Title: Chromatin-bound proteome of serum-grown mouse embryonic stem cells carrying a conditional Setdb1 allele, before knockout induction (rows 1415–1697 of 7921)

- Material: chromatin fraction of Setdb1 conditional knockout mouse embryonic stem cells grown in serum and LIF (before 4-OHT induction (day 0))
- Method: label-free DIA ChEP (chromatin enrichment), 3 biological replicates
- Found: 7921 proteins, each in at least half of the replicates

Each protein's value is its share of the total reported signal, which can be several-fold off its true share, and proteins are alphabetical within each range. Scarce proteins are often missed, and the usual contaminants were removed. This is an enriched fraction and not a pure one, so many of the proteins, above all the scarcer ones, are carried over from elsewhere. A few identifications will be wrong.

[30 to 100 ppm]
RIKEN cDNA 2310022A10 gene (2310022A10Rik) [G5E8E3]; RIKEN cDNA 5730507C01 gene (5730507C01Rik) [J3QPX0]; Double-stranded RNA-specific adenosine deaminase (Adar) [Q99MU3]; Apoptosis-enhancing nuclease (Aen) [Q9CZI9]; Afadin (Afdn) [Q9QZQ1]; Activator of 90 kDa heat shock protein ATPase homolog 1 (Ahsa1) [Q8BK64]; A-kinase anchoring protein 17A (Akap17a) [A0AAA9WW07]; Aldo-keto reductase family 1 member A1 (Akr1a1) [Q9JII6].
Annexin A3 (Anxa3) [O35639]; Adenine phosphoribosyltransferase (Aprt) [P08030]; ADP-ribosylation factor 1 (Arf1) [P84078]; ADP-ribosylation factor 5 (Arf5) [P84084]; AT-rich interactive domain-containing protein 5B (Arid5b) [Q8BM75]; ARL14 effector protein (Arl14ep) [Q8BIX3]; Histone chaperone ASF1A (Asf1a) [Q9CQE6]; ATPase family AAA domain-containing protein 5 (Atad5) [Q4QY64].
BRCA1-associated RING domain protein 1 (Bard1) [O70445]; Biorientation of chromosomes in cell division protein 1-like 1 (Bod1l) [E9Q6J5]; Breast cancer type 2 susceptibility protein homolog (Brca2) [P97929]; Bromodomain containing 7 (Brd7) [A0AA74KT86]; Peregrin (Brpf1) [B2RRD7]; Bromodomain and WD repeat-containing protein 1 (Brwd1) [Q921C3]; Calcium-binding protein 39 (Cab39) [Q06138]; Carnosine N-methyltransferase (Carnmt1) [Q80UY1].
E3 ubiquitin-protein ligase Hakai (Cbll1) [Q9JIY2]; Chromobox 7 (Cbx7) [F8WHN2]; Coiled-coil and C2 domain-containing protein 1B (Cc2d1b) [Q8BRN9]; Thyroid transcription factor 1-associated protein 26 (Ccdc59) [Q8R2N0]; Cyclin-K (Ccnk) [O88874]; Cyclin-dependent kinase 13 (Cdk13) [Q69ZA1]; CDKN2A-interacting protein (Cdkn2aip) [Q8BI72]; Protein CDV3 (Cdv3) [Q4VAA2].
Centrosomal protein of 135 kDa (Cep135) [Q6P5D4]; Centrosomal protein of 290 kDa (Cep290) [Q6A078]; Cingulin (Cgn) [A0A5F8MPT6]; Chromatin assembly factor 1 subunit B (Chaf1b) [Q9D0N7]; Chromodomain-helicase-DNA-binding protein 9 (Chd9) [Q8BYH8]; Charged multivesicular body protein 4b (Chmp4b) [Q9D8B3]; Charged multivesicular body protein 5 (Chmp5) [Q9D7S9]; CBY1-interacting BAR domain-containing protein 1 (Cibar1) [Q8BP22].
Corepressor interacting with RBPJ 1 (Cir1) [Q9DA19]; Cytoskeleton-associated protein 4 (Ckap4) [Q8BMK4]; Dual specificity protein kinase CLK1 (Clk1) [P22518]; Clathrin heavy chain 1 (Cltc) [Q68FD5]; Cytosolic non-specific dipeptidase (Cndp2) [Q9D1A2]; Histone lysine acetyltransferase CREBBP (Crebbp) [P45481]; Cysteine and glycine-rich protein 1 (Csrp1) [P97315]; C-terminal-binding protein 1 (Ctbp1) [O88712].
CTD small phosphatase-like protein 2 (Ctdspl2) [Q8BG15]; Cullin-1 (Cul1) [Q9WTX6]; Cullin-2 (Cul2) [Q9D4H8]; Homeobox protein cut-like (Cux1) [H3BJQ9]; CWF19-like protein 1 (Cwf19l1) [Q8CI33]; DDB1- and CUL4-associated factor 1 (Dcaf1) [Q80TR8]; DNA damage-induced apoptosis suppressor (Ddias) [E9QLR9]; ATP-dependent RNA helicase DDX55 (Ddx55) [Q6ZPL9].
Dihydrofolate reductase (Dhfr) [P00375]; ATP-dependent RNA helicase DHX30 (Dhx30) [Q99PU8]; ATP-dependent DNA/RNA helicase DHX36 (Dhx36) [Q8VHK9]; Rho GTPase-activating protein 7 (Dlc1) [Q9R0Z9]; Disks large-associated protein 4 (Dlgap4) [B1AZP2]; Disks large-associated protein 5 (Dlgap5) [Q8K4R9]; Elongation factor 1-beta (Eef1b) [O70251]; Elongation factor 1-delta (Eef1d) [Q80T06].
RNA polymerase II elongation factor ELL (Ell) [O08856]; Structure-specific endonuclease subunit EME1 (Eme1) [Q8BJW7]; Echinoderm microtubule-associated protein-like 6 (Eml6) [Q5SQM0]; Bifunctional glutamate/proline--tRNA ligase (Eprs1) [Q8CGC7]; Exosome complex component RRP41 (Exosc4) [Q921I9]; Ezrin (Ezr) [P26040]; Protein FAM76A (Fam76a) [Q922G2]; Protein FAM83H (Fam83h) [Q148V8].
Fanconi anemia group B protein homolog (Fancb) [Q5XJY6]; Phenylalanine--tRNA ligase beta subunit (Farsb) [Q9WUA2]; Fatty acid synthase (Fasn) [P19096]; F-box/LRR-repeat protein 19 (Fbxl19) [Q6PB97]; Farnesyl pyrophosphate synthase (Fdps) [Q920E5]; Peptidyl-prolyl cis-trans isomerase FKBP3 (Fkbp3) [Q62446]; GA-binding protein alpha chain (Gabpa) [Q00422]; Galactokinase (Galk1) [Q9R0N0].
Glucose-induced degradation protein 8 homolog (Gid8) [Q9D7M1]; G patch domain-containing protein 1 (Gpatch1) [Q9DBM1]; Glutathione S-transferase Mu 1 (Gstm1) [P10649]; General transcription factor IIIC, polypeptide 2, beta (Gtf3c2) [D3Z7I0]; General transcription factor IIIC, polypeptide 3 (Gtf3c3) [Q3TMP1]; General transcription factor 3C polypeptide 5 (Gtf3c5) [Q8R2T8]; Hepatoma-derived growth factor-related protein 3 (Hdgfl3) [Q9JMG7]; Protein HEXIM1 (Hexim1) [Q8R409].
Hyaluronan mediated motility receptor (Hmmr) [Q00547]; HSPB1-associated protein 1 (Hspbap1) [Q8BK58]; Isocitrate dehydrogenase [NADP] cytoplasmic (Idh1) [O88844]; Protein IMPACT (Impact) [O55091]; Integrator complex subunit 1 (Ints1) [Q6P4S8]; Integrator complex subunit 11 (Ints11) [Q9CWS4]; Integrator complex subunit 13 (IntS13) [Q8QZV7]; Integrator complex subunit 3 (Ints3) [Q7TPD0].
Integrator complex subunit 8 (Ints8) [Q80V86]; Importin-11 (Ipo11) [Q8K2V6]; Importin-9 (Ipo9) [Q91YE6]; Pre-mRNA-splicing factor ISY1 homolog (Isy1) [Q69ZQ2]; Protein Jade-3 (Jade3) [Q6IE82]; Jupiter microtubule associated homolog 2 (Jpt2) [Q6PGH2]; KAT8 regulatory NSL complex subunit 3 (Kansl3) [A2RSY1]; Histone acetyltransferase KAT2A (Kat2a) [Q9JHD2].
Lysine (K)-specific demethylase 2A (Kdm2a) [F6YRW4]; Lysine-specific demethylase 2B (Kdm2b) [Q6P1G2]; KH domain-containing, RNA-binding, signal transduction-associated protein 3 (Khdrbs3) [Q9R226]; Kinesin-like protein KIF14 (Kif14) [L0N7N1]; Kinesin-like protein KIF2A (Kif2a) [P28740]; Krueppel-like factor 8 (Klf8) [Q8BLM0]; Kelch domain-containing protein 2 (Klhdc2) [Q4G5Y1]; [histone H3]-lysine(4) N-methyltransferase (Kmt2d) [A0A0A0MQ73].
Leucine--tRNA ligase, cytoplasmic (Lars1) [Q8BMJ2]; Ligand-dependent nuclear receptor corepressor-like protein (Lcorl) [Q3U285]; L-lactate dehydrogenase B chain (Ldhb) [P16125]; Protein LLP homolog (Llph) [Q9D945]; Leucine-rich repeat-containing protein 40 (Lrrc40) [Q9CRC8]; Leucine-rich repeat flightless-interacting protein 1 (Lrrfip1) [Q3UZ39]; Acyl-protein thioesterase 1 (Lypla1) [P97823]; Membrane-associated guanylate kinase, WW and PDZ domain-containing protein 3 (Magi3) [Q9EQJ9].
Microtubule-associated protein 1B (Map1b) [P14873]; Microtubule-associated protein 4 (Map4) [P27546]; Microtubule-associated protein RP/EB family member 1 (Mapre1) [Q61166]; MBT domain-containing protein 1 (Mbtd1) [Q6P5G3]; Menin (Men1) [A0A0R4J1I3]; N(6)-adenosine-methyltransferase non-catalytic subunit METTL14 (Mettl14) [Q3UIK4]; N(6)-adenosine-methyltransferase catalytic subunit METTL3 (Mettl3) [Q8C3P7]; E3 ubiquitin-protein ligase MIB2 (Mib2) [Q8R516].
DNA mismatch repair protein Mlh1 (Mlh1) [Q9JK91]; Double-strand break repair protein MRE11 (Mre11) [Q61216]; Moesin (Msn) [P26041]; Structure-specific endonuclease subunit MUS81 (Mus81) [Q91ZJ0]; Myosin light polypeptide 6 (Myl6) [Q60605]; Unconventional myosin-Va (Myo5a) [Q99104]; Nuclear receptor coactivator (Ncoa3) [A2A468]; Nuclear receptor corepressor 1 (Ncor1) [Q5RIM6].
Ubiquitin-like protein NEDD8 (Nedd8) [P29595]; Serine/threonine-protein kinase Nek3 (Nek3) [Q9R0A5]; NFATC2-interacting protein (Nfatc2ip) [O09130]; NmrA-like family domain-containing protein 1 (Nmral1) [Q8K2T1]; Nuclear receptor subfamily 0 group B member 1 (Nr0b1) [Q61066]; Nuclear exosome regulator NRDE2 (Nrde2) [Q80XC6]; Non-structural maintenance of chromosomes element 3 homolog (Nsmce3) [Q9CPR8]; Nuclear speckle splicing regulatory protein 1 (Nsrp1) [Q5NCR9].
N-terminal Xaa-Pro-Lys N-methyltransferase 1 (Ntmt1) [Q8R2U4]; NudC domain-containing protein 1 (Nudcd1) [Q6PIP5]; FMR1-interacting protein NUFIP1 (Nufip1) [Q9QXX8]; Obscurin-like protein 1 (Obsl1) [D3YYU8]; Outer dense fiber protein 2 (Odf2) [A3KGV1]; Origin recognition complex subunit 6 (Orc6) [Q9WUJ8]; tRNA N6-adenosine threonylcarbamoyltransferase (Osgep) [Q8BWU5]; Osteoclast-stimulating factor 1 (Ostf1) [Q62422].
Platelet-activating factor acetylhydrolase IB subunit beta (Pafah1b1) [P63005]; PAX-interacting protein 1 (Paxip1) [Q6NZQ4]; mRNA (2'-O-methyladenosine-N(6)-)-methyltransferase (Pcif1) [P59114]; Programmed cell death protein 6 (Pdcd6) [P12815]; 3',5'-cyclic-AMP phosphodiesterase 4D (Pde4d) [Q01063]; Protein disulfide-isomerase A3 (Pdia3) [P27773]; PHD finger protein 11 (Phf11) [A6H5X4]; Lysine-specific demethylase PHF2 (Phf2) [Q9WTU0].
PHD finger protein 3 (Phf3) [B2RQG2]; E3 SUMO-protein ligase PIAS4 (Pias4) [Q9JM05]; 1-phosphatidylinositol 4,5-bisphosphate phosphodiesterase gamma-1 (Plcg1) [Q62077]; Pleckstrin homology domain-containing family A member 7 (Plekha7) [Q3UIL6]; Bifunctional polynucleotide phosphatase/kinase (Pnkp) [Q9JLV6]; DNA polymerase delta subunit 2 (Pold2) [O35654]; DNA-directed RNA polymerases I and III subunit RPAC1 (Polr1c) [P52432]; DNA-directed RNA polymerases I, II, and III subunit RPABC3 (Polr2h) [Q923G2].
DNA-directed RNA polymerase III subunit RPC10 (Polr3k) [Q9CQZ7]; Protein phosphatase inhibitor 2 (Ppp1r2) [Q9DCL8]; Papillary Renal Cell carcinoma (Translocation-associated) (Prcc) [Q9EQC8]; DNA primase small subunit (Prim1) [P20664]; Proteasome subunit alpha type-7 (Psma7) [Q9Z2U0]; 26S proteasome regulatory subunit 4 (Psmc1) [P62192]; 26S proteasome regulatory subunit 6A (Psmc3) [O88685]; 26S proteasome regulatory subunit 6B (Psmc4) [P54775].
26S proteasome regulatory subunit 10B (Psmc6) [P62334]; 26S proteasome non-ATPase regulatory subunit 13 (Psmd13) [Q9WVJ2]; PSME3-interacting protein (Psme3ip1) [Q91WE2]; Tyrosine-protein phosphatase non-receptor type 6 (Ptpn6) [P29351]; PWWP domain-containing DNA repair factor 3A (Pwwp3a) [Q6DID5]; Transcriptional regulator QRICH1 (Qrich1) [Q3UA37]; Glutamine and serine-rich protein 1 (Qser1) [A0A338P6K9]; Ras-related protein Rab-1B (Rab1b) [Q9D1G1].
Ras-related protein Rab-8A (Rab8a) [P55258]; DNA repair protein RAD51 homolog 1 (Rad51) [Q08297]; RNA guanine-N7 methyltransferase activating subunit (Ramac) [Q9CQY2]; RNA-binding protein 33 (Rbm33) [Q9CXK9]; RNA-binding protein 7 (Rbm7) [Q9CQT2]; Retroelement silencing factor 1 (Resf1) [Q5DTW7]; RE1-silencing transcription factor (Rest) [Q8VIG1]; Ribosomal oxygenase 2 (Riox2) [Q8CD15].
Regulator of MON1-CCZ1 complex (Rmc1) [Q8VC42]; Ribonuclease H2 subunit B (Rnaseh2b) [Q80ZV0]; E3 ubiquitin-protein ligase BRE1A (Rnf20) [Q5DTM8]; mRNA-capping enzyme (Rngtt) [O55236]; Large ribosomal subunit protein eL42 (Rpl36a) [P83882]; Large ribosomal subunit protein uL6 (Rpl9) [P51410]; Regulation of nuclear pre-mRNA domain-containing protein 2 (Rprd2) [Q6NXI6]; Ribosome-binding protein 1 (Rrbp1) [Q99PL5].
rRNA biogenesis protein RRP36 (Rrp36) [A0A3B2WB30]; Round spermatid basic protein 1-like (Rsbn1l) [D3Z0K6]; Probable ribosome biogenesis protein RLP24 (Rsl24d1) [Q99L28]; Protein transport protein Sec61 subunit beta (Sec61b) [Q9CQS8]; Nucleoporin SEH1 (Seh1l) [Q8R2U0]; Histone-lysine N-methyltransferase SETD1A (Setd1a) [E9PYH6]; Histone-lysine N-methyltransferase SETD2 (Setd2) [E9Q5F9]; Histone-lysine N-methyltransferase SETDB1 (Setdb1) [O88974].
SH3 domain-binding glutamic acid-rich-like protein 3 (Sh3bgrl3) [Q91VW3]; Serine hydroxymethyltransferase, mitochondrial (Shmt2) [Q9CZN7]; NAD-dependent protein deacetylase sirtuin-1 (Sirt1) [Q923E4]; Superkiller complex protein 8 (Skic8) [Q9ERF3]; S-phase kinase-associated protein 1 (Skp1) [Q9WTX5]; SWI/SNF related, matrix associated, actin dependent regulator of chromatin, subfamily c, member 2 (Smarcc2) [Q3UID0]; SWI/SNF-related matrix-associated actin-dependent regulator of chromatin subfamily D member 2 (Smarcd2) [Q99JR8]; Protein-lysine N-trimethyltransferase SMYD5 (Smyd5) [Q3TYX3].
snRNA-activating protein complex subunit 4 (Snapc4) [Q8BP86]; RNA polymerase II subunit A C-terminal domain phosphatase SSU72 (Ssu72) [Q9CY97]; STING ER exit protein (Steep1) [Q8VDP2]; Small ubiquitin-related modifier 3 (Sumo3) [Q9Z172]; Switch-associated protein 70 (Swap70) [Q6A028]; Transcriptional adapter 1 (Tada1) [Q99LM9]; Transcription initiation factor TFIID subunit 6 (Taf6) [Q62311]; Transcription initiation factor TFIID subunit 7 (Taf7) [Q9R1C0].
Protein TASOR 2 (Tasor2) [Q5DTT3]; TATA box-binding protein-like 1 (Tbpl1) [P62340]; Transcription factor 3 (Tcf7l1) [A1A549]; Very-long-chain enoyl-CoA reductase (Tecr) [Q9CY27]; Terminal nucleotidyltransferase 4B (Tent4b) [Q68ED3]; Telomeric repeat-binding factor (Terf2) [D3YZ08]; Homeobox protein TGIF1 (Tgif1) [P70284]; THO complex subunit 3 (Thoc3) [Q8VE80].
Tousled-like kinase 2 (Arabidopsis) (Tlk2) [B1ASU9]; Talin 2 (Tln2) [A0A1L1SQ51]; TOX high mobility group box family member 4 (Tox4) [Q8BU11]; Tropomyosin 3, gamma (Tpm3) [E9Q7Q3]; E3 ubiquitin-protein ligase TRIM56 (Trim56) [Q80VI1]; tRNA methyltransferase 10 homolog A (Trmt10a) [A0A0R4J205]; CCA tRNA nucleotidyltransferase 1, mitochondrial (Trnt1) [Q8K1J6]; Transcription termination factor 1 (Ttf1) [Q62187].
Thioredoxin reductase 1, cytoplasmic (Txnrd1) [Q9JMH6]; Ubiquitin-conjugating enzyme E2 L3 (Ube2l3) [P68037]; Ubiquitin domain-containing protein UBFD1 (Ubfd1) [Q78JW9]; Ubiquitin-like domain-containing CTD phosphatase 1 (Ublcp1) [Q8BGR9]; E3 ubiquitin-protein ligase UBR1 (Ubr1) [O70481]; E3 ubiquitin-protein ligase UBR2 (Ubr2) [Q6WKZ8]; Ubiquitin protein ligase E3 component n-recognin 5 (Ubr5) [A0A2I3BQS6]; Ubiquitin carboxyl-terminal hydrolase isozyme L5 (Uchl5) [Q9WUP7].
Ubiquitin-fold modifier-conjugating enzyme 1 (Ufc1) [Q9CR09]; Ubiquitin recognition factor in ER-associated degradation protein 1 (Ufd1) [P70362]; Ubiquitin carboxyl-terminal hydrolase 14 (Usp14) [Q9JMA1]; Ubiquitin carboxyl-terminal hydrolase 22 (Usp22) [Q5DU02]; Ubiquitin carboxyl-terminal hydrolase 28 (Usp28) [Q5I043]; UTP14B small subunit processome component (Utp14b) [E9Q9S3]; Vesicle-associated membrane protein-associated protein A (Vapa) [Q9WV55]; Vacuolar protein sorting-associated protein 29 (Vps29) [Q9QZ88].
Vacuolar protein sorting-associated protein 4B (Vps4b) [P46467]; Vacuolar protein sorting-associated protein 72 homolog (Vps72) [Q62481]; WASH complex subunit 4 (Washc4) [Q3UMB9]; WW domain-binding protein 4 (Wbp4) [Q61048]; WD repeat-containing protein 89 (Wdr89) [Q9D0R9]; DNA repair protein complementing XP-C cells homolog (Xpc) [P51612]; Zinc finger and BTB domain containing 2 (Zbtb2) [Q3V3W4]; Zinc finger CCCH domain-containing protein 8 (Zc3h8) [Q9JJ48].
Zinc finger CCHC domain-containing protein 10 (Zcchc10) [Q9CX48]; Zinc finger, C3H1-type containing (Zfc3h1) [B2RT41]; Zinc finger protein 217 (Zfp217) [Q3U0X6]; Zinc finger protein 292 (Zfp292) [Q9Z2U2]; Zinc finger protein 384 (Zfp384) [E9Q1A5]; Zinc finger protein 532 (Zfp532) [S4R2I9]; Zinc finger protein 763 (Zfp763) [Q8BIC7]; Zinc finger protein 809 (Zfp809) [G3X9G7].
Zinc finger protein 825 (Zfp825) [A0A1Y7VK00]; Zinc finger protein 976 (Zfp976) [E9Q981]; Zinc finger protein 980 (Zfp980) [A2A9J5]; Zinc finger protein 997 (Zfp997) [A0A571BGF1]; Zinc finger protein ZIC 3 (Zic3) [Q62521]; Zinc finger protein 296 (Znf296) [E9Q6W4]; Zinc finger protein 516 (Znf516) [Q7TSH3]; Zinc finger protein 593 (Znf593) [Q9DB42].
Zinc finger protein 655 (Znf655) [Q9CZP3]; Zinc finger protein 706 (Znf706) [Q9D115]; Zinc finger protein 710 (Znf710) [Q3U288].